Arabidopsis thaliana OVA1 (Methionine--tRNA ligase, chloroplastic/mitochondrial) [Q9M2T9]

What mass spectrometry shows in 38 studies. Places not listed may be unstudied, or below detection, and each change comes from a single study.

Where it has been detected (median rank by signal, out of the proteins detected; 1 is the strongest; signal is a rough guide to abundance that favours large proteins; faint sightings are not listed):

seedling — rank 1600 of 4700 (13 studies, middle half 1400 to 1700)
shoot — rank 1700 of 5200 (4 studies, 1300 to 2000)
cell suspension culture — rank 1600 of 4800 (1 study)
leaf — rank 1300 of 3000 (6 studies, 1100 to 2200)
seedling (Arabidopsis thaliana with Actinacidiphila cocklensis) — rank 1300 of 2400 (1 study)
whole plant — rank 1900 of 4600 (5 studies, 1400 to 3800)
rosette — rank 1700 of 3800 (3 studies, 1000 to 2600)
seedling (Arabidopsis thaliana with Actinacidiphila bryophytorum) — rank 1500 of 2400 (1 study)
leaf epidermis — rank 1800 of 3700 (1 study)
root — rank 2900 of 7600 (3 studies, 2400 to 3400)
mature pollen — rank 2200 of 3700 (1 study)
cultured cells — rank 2800 of 5100 (2 studies, 1400 to 4200)
seed — rank 5100 of 7800 (1 study)

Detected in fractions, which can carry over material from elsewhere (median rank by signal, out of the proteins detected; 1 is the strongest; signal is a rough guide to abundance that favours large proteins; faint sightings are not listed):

cell suspension culture, soluble fraction — rank 1100 of 6000 (1 study)

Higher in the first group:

whole seedlings of Arabidopsis thaliana Col-0 grown 3 days in the dark | 24 h white light vs 0 h (etiolated) | 5× (n=3)
whole seedlings of Arabidopsis thaliana Col-0 grown 3 days in the dark | 48 h white light vs 0 h (etiolated) | 6.7× (n=3)
whole seedlings of Arabidopsis thaliana Col-0 grown 3 days in the dark | 72 h white light vs 0 h (etiolated) | 7.8× (n=3)
whole seedlings of Arabidopsis thaliana Col-0 grown 3 days in the dark | 96 h white light vs 0 h (etiolated) | 4.5× (n=3)

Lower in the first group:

seedlings of Arabidopsis thaliana Col-0 | 150 mM NaCl for 2 days vs untreated, in Col-0 | 2× (n=3)
Arabidopsis thaliana Col-0 plants | nitrogen starvation vs control with nitrogen | 1.5× (n=4)
Arabidopsis thaliana plants | nitrogen starvation vs control with nitrogen, in atg5 knockout | 2.3× (n=4)
Arabidopsis thaliana plants | nitrogen starvation vs control with nitrogen, in atg7 knockout | 2.5× (n=4)
Arabidopsis thaliana plants | nitrogen starvation vs control with nitrogen, in atg8 nine-gene mutant | 2.1× (n=4)